## slc12a4 (Solute carrier family 12 member 4) in Danio rerio [F1QBW2]

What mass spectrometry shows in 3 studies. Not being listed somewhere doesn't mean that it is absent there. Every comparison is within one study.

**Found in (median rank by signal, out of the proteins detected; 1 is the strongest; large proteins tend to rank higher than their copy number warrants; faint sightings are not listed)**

liver  no. 3400 of 5200 (1 study)
ventricle  no. 3300 of 5000 (1 study)
PAC2 cells  no. 4100 of 6400 (1 study)